== Aquaporin-0a (mipa) in Danio rerio [Q6DEI6] ==

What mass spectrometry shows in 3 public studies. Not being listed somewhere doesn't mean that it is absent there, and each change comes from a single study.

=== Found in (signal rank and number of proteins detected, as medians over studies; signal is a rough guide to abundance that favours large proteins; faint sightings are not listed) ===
* eye: no. 310 of 1700 (2 studies, 240 to 380)

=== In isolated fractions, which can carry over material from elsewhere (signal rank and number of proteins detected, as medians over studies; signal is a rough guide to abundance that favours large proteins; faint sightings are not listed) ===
* lens, nucleus: no. 29 of 1500 (1 study)
* lens, cortex: no. 44 of 1600 (1 study)

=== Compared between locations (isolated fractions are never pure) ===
* lens of adult wild-type AB zebrafish; lens nucleus vs lens cortex: 6× higher (n=3)